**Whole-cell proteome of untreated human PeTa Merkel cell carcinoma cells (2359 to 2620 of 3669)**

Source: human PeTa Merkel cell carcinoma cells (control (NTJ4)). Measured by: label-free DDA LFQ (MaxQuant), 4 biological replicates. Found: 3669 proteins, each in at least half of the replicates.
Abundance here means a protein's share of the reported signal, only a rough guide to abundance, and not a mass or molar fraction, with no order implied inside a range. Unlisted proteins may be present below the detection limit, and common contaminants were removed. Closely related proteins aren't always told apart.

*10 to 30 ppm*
- ABI1 – Abl interactor 1
- ACTL6B – Actin-like protein 6B
- ADD2 – Beta-adducin
- AGA – N(4)-(beta-N-acetylglucosaminyl)-L-asparaginase
- AKAP17A – A-kinase anchor protein 17A
- ALAD – Delta-aminolevulinic acid dehydratase
- ALDH16A1 – Aldehyde dehydrogenase family 16 member A1
- ALDH2 – Aldehyde dehydrogenase, mitochondrial
- ALG9 – Alpha-1,2-mannosyltransferase ALG9
- ANKHD1 – Ankyrin repeat and KH domain-containing protein 1
- ANKRD28 – Serine/threonine-protein phosphatase 6 regulatory ankyrin repeat subunit A
- AP1S1 – AP-1 complex subunit sigma-1A
- AP3B1 – AP-3 complex subunit beta-1
- ARMC8 – Armadillo repeat-containing protein 8
- ARVCF – Splicing regulator ARVCF
- ASCC2 – Activating signal cointegrator 1 complex subunit 2
- ASF1A – Histone chaperone ASF1A
- ATF7 – Cyclic AMP-dependent transcription factor ATF-7
- ATM – Serine-protein kinase ATM
- ATP2B2 – Plasma membrane calcium-transporting ATPase 2
- ATP2C1 – Calcium-transporting ATPase type 2C member 1
- ATP6V1D – V-type proton ATPase subunit D
- BCL2 – Apoptosis regulator Bcl-2
- BOD1L1 – Biorientation of chromosomes in cell division protein 1-like 1
- BPNT2 – Golgi-resident adenosine 3',5'-bisphosphate 3'-phosphatase
- BRD3 – Bromodomain-containing protein 3
- BRSK2 – Serine/threonine-protein kinase BRSK2
- BYSL – Bystin
- CASP3 – Caspase-3
- CCDC90B – Coiled-coil domain-containing protein 90B, mitochondrial
- CCP110 – Centriolar coiled-coil protein of 110 kDa
- CD2BP2 – CD2 antigen cytoplasmic tail-binding protein 2
- CDC42BPB – Serine/threonine-protein kinase MRCK beta
- CDCP1 – CUB domain-containing protein 1
- CDKN1C – Cyclin-dependent kinase inhibitor 1C
- CDS2 – Phosphatidate cytidylyltransferase 2
- CDV3 – Protein CDV3 homolog
- CERS2 – Ceramide synthase 2
- CHMP4A – Charged multivesicular body protein 4a
- CLTB – Clathrin light chain B
- CMIP – C-Maf-inducing protein
- CNOT9 – CCR4-NOT transcription complex subunit 9
- CNTN2 – Contactin-2
- COA7 – Cytochrome c oxidase assembly factor 7
- COG5 – Conserved oligomeric Golgi complex subunit 5
- COQ3 – Ubiquinone biosynthesis O-methyltransferase, mitochondrial
- CORO1B – Coronin-1B
- CORO2A – Coronin-2A
- CPT1A – Carnitine O-palmitoyltransferase 1, liver isoform
- CRYBG3 – Very large A-kinase anchor protein
- CRYL1 – Lambda-crystallin homolog
- CSK – Tyrosine-protein kinase CSK
- CSRP2 – Cysteine and glycine-rich protein 2
- CUL5 – Cullin-5
- DDRGK1 – DDRGK domain-containing protein 1
- DDX47 – Probable ATP-dependent RNA helicase DDX47
- DERL1 – Derlin-1
- DHFR – Dihydrofolate reductase
- DHRS4/DHRS4L1 – Dehydrogenase/reductase SDR family member 4
- DHX29 – ATP-dependent RNA helicase DHX29
- DHX38 – Pre-mRNA-splicing factor ATP-dependent RNA helicase PRP16
- DHX40 – Probable ATP-dependent RNA helicase DHX40
- DNAJC7 – DnaJ homolog subfamily C member 7
- DPM1 – Dolichol-phosphate mannosyltransferase subunit 1
- DPP7 – Dipeptidyl peptidase 2
- DRGX – Dorsal root ganglia homeobox protein
- EBP – 3-beta-hydroxysteroid-Delta(8),Delta(7)-isomerase
- ECPAS – Proteasome adapter and scaffold protein ECM29
- EEA1 – Early endosome antigen 1
- EIF1AD – Probable RNA-binding protein EIF1AD
- EIF1AX/EIF1AY – Eukaryotic translation initiation factor 1A, X-chromosomal
- EIF2B3 – Translation initiation factor eIF2B subunit gamma
- ELP1 – Elongator complex protein 1
- EP300 – Histone acetyltransferase p300
- ESPN – Espin
- ETHE1 – Persulfide dioxygenase ETHE1, mitochondrial
- EXOC1 – Exocyst complex component 1
- EXOC2 – Exocyst complex component 2
- EXOC5 – Exocyst complex component 5
- FAHD1 – Oxaloacetate tautomerase FAHD1, mitochondrial
- FAM20B – Glycosaminoglycan xylosylkinase
- FASTKD5 – FAST kinase domain-containing protein 5, mitochondrial
- FDX1 – Adrenodoxin, mitochondrial
- FN3KRP – Ketosamine-3-kinase
- FNTA – Protein farnesyltransferase/geranylgeranyltransferase type-1 subunit alpha
- FOXP4 – Forkhead box protein P4
- GATD1 – Glutamine amidotransferase-like class 1 domain-containing protein 1
- GCA – Grancalcin
- GID8 – Glucose-induced degradation protein 8 homolog
- GLUL – Glutamine synthetase
- GMNN – Geminin
- GPALPP1 – GPALPP motifs-containing protein 1
- GRIPAP1 – GRIP1-associated protein 1
- GTPBP4 – GTP-binding protein 4
- HDHD3 – Haloacid dehalogenase-like hydrolase domain-containing protein 3
- HEATR3 – HEAT repeat-containing protein 3
- HMBS – Porphobilinogen deaminase
- HSBP1 – Heat shock factor-binding protein 1
- HSDL1 – Inactive hydroxysteroid dehydrogenase-like protein 1
- HSPA14 – Heat shock 70 kDa protein 14
- HTT – Huntingtin
- IDH3G – Isocitrate dehydrogenase [NAD] subunit gamma, mitochondrial
- IGSF8 – Immunoglobulin superfamily member 8
- INSR – Insulin receptor
- INTS5 – Integrator complex subunit 5
- IPO11 – Importin-11
- IRF2BPL – Probable E3 ubiquitin-protein ligase IRF2BPL
- JPT2 – Jupiter microtubule associated homolog 2
- KDM3A – Lysine-specific demethylase 3A
- KGD4 – Alpha-ketoglutarate dehydrogenase component 4
- KIAA2013 – Uncharacterized protein KIAA2013
- LACTB2 – Endoribonuclease LACTB2
- LAMTOR5 – Ragulator complex protein LAMTOR5
- LARP7 – La-related protein 7
- LIMA1 – LIM domain and actin-binding protein 1
- LIPA – Lysosomal acid lipase/cholesteryl ester hydrolase
- LONRF2 – LON peptidase N-terminal domain and RING finger protein 2
- LRRC40 – Leucine-rich repeat-containing protein 40
- LSM14B – Protein LSM14 homolog B
- LSS – Lanosterol synthase
- LYAR – Cell growth-regulating nucleolar protein
- MACROD2 – ADP-ribose glycohydrolase MACROD2
- MAGED2 – Melanoma-associated antigen D2
- MAIP1 – m-AAA protease-interacting protein 1, mitochondrial
- MAP1LC3B2/MAP1LC3B/MAP1LC3A – Microtubule-associated protein 1 light chain 3 beta 2
- MCAT – Malonyl-CoA-acyl carrier protein transacylase, mitochondrial
- MCCC1 – Methylcrotonoyl-CoA carboxylase subunit alpha, mitochondrial
- MCFD2 – Multiple coagulation factor deficiency protein 2
- MECP2 – Methyl-CpG-binding protein 2
- MED1 – Mediator of RNA polymerase II transcription subunit 1
- MED4 – Mediator of RNA polymerase II transcription subunit 4
- MEPCE – 7SK snRNA methylphosphate capping enzyme
- MIX23 – Protein MIX23
- MMGT1 – ER membrane protein complex subunit 5
- MNX1 – Motor neuron and pancreas homeobox protein 1
- MORF4L1 – Mortality factor 4-like protein 1
- MORF4L2 – Mortality factor 4-like protein 2
- MPDU1 – Mannose-P-dolichol utilization defect 1 protein
- MPG – DNA-3-methyladenine glycosylase
- MPHOSPH10 – U3 small nucleolar ribonucleoprotein protein MPP10
- MPRIP – Myosin phosphatase Rho-interacting protein
- MRPL1 – Large ribosomal subunit protein uL1m
- MRPL13 – Large ribosomal subunit protein uL13m
- MRPL46 – Large ribosomal subunit protein mL46
- MRPL47 – Large ribosomal subunit protein uL29m
- MRPL50 – Large ribosomal subunit protein mL50
- MRPL53 – Large ribosomal subunit protein mL53
- MRPS28 – Small ribosomal subunit protein bS1m
- MRPS30 – Large ribosomal subunit protein mL65
- MSH3 – DNA mismatch repair protein Msh3
- MTCL3 – Microtubule cross-linking factor 3
- MTHFD1L – Monofunctional C1-tetrahydrofolate synthase, mitochondrial
- MTOR – Serine/threonine-protein kinase mTOR
- MYDGF – Myeloid-derived growth factor
- MYT1 – Myelin transcription factor 1
- NAPB – Beta-soluble NSF attachment protein
- NAT14 – Probable N-acetyltransferase 14
- NCBP2 – Nuclear cap-binding protein subunit 2
- NCOA7 – Nuclear receptor coactivator 7
- NECTIN1 – Nectin-1
- NEK9 – Serine/threonine-protein kinase Nek9
- NFIC – Nuclear factor 1 C-type
- NOP2 – 28S rRNA (cytosine(4447)-C(5))-methyltransferase
- NPC1 – NPC intracellular cholesterol transporter 1
- NR2F6 – Nuclear receptor subfamily 2 group F member 6
- NUDT1 – Oxidized purine nucleoside triphosphate hydrolase
- NUP88 – Nuclear pore complex protein Nup88
- OGFR – Opioid growth factor receptor
- ORC2 – Origin recognition complex subunit 2
- PARN – Poly(A)-specific ribonuclease PARN
- PAXBP1 – PAX3- and PAX7-binding protein 1
- PCSK1 – Neuroendocrine convertase 1
- PCYOX1L – Prenylcysteine oxidase 1-like
- PCYT1A/PCYT1B – Choline-phosphate cytidylyltransferase A
- PFDN4 – Prefoldin subunit 4
- PHF2 – Lysine-specific demethylase PHF2
- PI4KA – Phosphatidylinositol 4-kinase alpha
- PIGK – GPI-anchor transamidase
- PLPBP – Pyridoxal phosphate homeostasis protein
- PMF1 – Polyamine-modulated factor 1
- PODXL – Podocalyxin
- POLR1B – DNA-directed RNA polymerase I subunit RPA2
- POLR2I – DNA-directed RNA polymerase II subunit RPB9
- POLR3A – DNA-directed RNA polymerase III subunit RPC1
- PPP1R14B – Protein phosphatase 1 regulatory subunit 14B
- PPP1R21 – Protein phosphatase 1 regulatory subunit 21
- PPP6R1 – Serine/threonine-protein phosphatase 6 regulatory subunit 1
- PRIM2 – DNA primase large subunit
- PRKACA/PRKACB – cAMP-dependent protein kinase catalytic subunit alpha
- PTBP3 – Polypyrimidine tract-binding protein 3
- PURA – Transcriptional activator protein Pur-alpha
- PYCR2 – Pyrroline-5-carboxylate reductase 2
- RABGGTA – Geranylgeranyl transferase type-2 subunit alpha
- RAP1GAP – Rap1 GTPase-activating protein 1
- RAP2B – Ras-related protein Rap-2b
- RBBP6 – E3 ubiquitin-protein ligase RBBP6
- RBM24/RBM38 – RNA-binding protein 24
- REEP5 – Receptor expression-enhancing protein 5
- RMND5A – E3 ubiquitin-protein transferase RMND5A
- RPL35 – Large ribosomal subunit protein uL29
- RPL37A – Large ribosomal subunit protein eL43
- RPS6KA3 – Ribosomal protein S6 kinase alpha-3
- RRAGC/RRAGD – Ras-related GTP-binding protein C
- RTTN – Rotatin
- SAAL1 – Protein SAAL1
- SAMD1 – Sterile alpha motif domain-containing protein 1
- SCAMP2 – Secretory carrier-associated membrane protein 2
- SCYL2 – SCY1-like protein 2
- SEC23A – Protein transport protein Sec23A
- SELENOI – Ethanolaminephosphotransferase 1
- SH3GLB1 – Endophilin-B1
- SHPK – Sedoheptulokinase
- SLC27A2 – Long-chain fatty acid transport protein 2
- SLC35A4 – SLC35A4 upstream open reading frame protein
- SLC4A1AP – Kanadaptin
- SLTM – SAFB-like transcription modulator
- SMARCA2 – SWI/SNF-related matrix-associated actin-dependent regulator of chromatin subfamily A member 2
- SNAP91 – Clathrin coat assembly protein AP180
- SNX15 – Sorting nexin-15
- SPTLC1 – Serine palmitoyltransferase 1
- SRGAP1 – SLIT-ROBO Rho GTPase-activating protein 1
- STAG1 – Cohesin subunit SA-1
- STRN – Striatin
- STX5 – Syntaxin-5
- STX7 – Syntaxin-7
- STXBP2 – Syntaxin-binding protein 2
- TAMM41 – Phosphatidate cytidylyltransferase, mitochondrial
- TBC1D5 – TBC1 domain family member 5
- TBC1D9B – TBC1 domain family member 9B
- TBRG4 – FAST kinase domain-containing protein 4
- TDRKH – Tudor and KH domain-containing protein
- THUMPD3 – tRNA (guanine(6)-N(2))-methyltransferase THUMP3
- TMEM68 – DGAT1/2-independent enzyme synthesizing storage lipids
- TMTC3 – Protein O-mannosyl-transferase TMTC3
- TRA2A – Transformer-2 protein homolog alpha
- TRIM24 – Transcription intermediary factor 1-alpha
- TSG101 – Tumor susceptibility gene 101 protein
- TTN – Titin
- TUT1 – Speckle targeted PIP5K1A-regulated poly(A) polymerase
- UBE2T – Ubiquitin-conjugating enzyme E2 T
- UBR5 – E3 ubiquitin-protein ligase UBR5
- UHRF2 – E3 ubiquitin-protein ligase UHRF2
- UPF2 – Regulator of nonsense transcripts 2
- URB2 – Unhealthy ribosome biogenesis protein 2 homolog
- USP22 – Ubiquitin carboxyl-terminal hydrolase 22
- VAMP3 – Vesicle-associated membrane protein 3
- VPS26B – Vacuolar protein sorting-associated protein 26B
- VPS28 – Vacuolar protein sorting-associated protein 28 homolog
- VPS33A – Vacuolar protein sorting-associated protein 33A
- VPS36 – Vacuolar protein-sorting-associated protein 36
- VPS4A – Vacuolar protein sorting-associated protein 4A
- VPS51 – Vacuolar protein sorting-associated protein 51 homolog
- VWA5B2 – von Willebrand factor A domain-containing protein 5B2
- WAC – WW domain-containing adapter protein with coiled-coil
- WDR5 – WD repeat-containing protein 5
- YARS2 – Tyrosine--tRNA ligase, mitochondrial
- ZC3HC1 – Zinc finger C3HC-type protein 1
- ZCCHC3 – Zinc finger CCHC domain-containing protein 3
- ZKSCAN1 – Zinc finger protein with KRAB and SCAN domains 1
- ZMYM2 – Zinc finger MYM-type protein 2
- ZMYM3 – Zinc finger MYM-type protein 3
- ZPR1 – Zinc finger protein ZPR1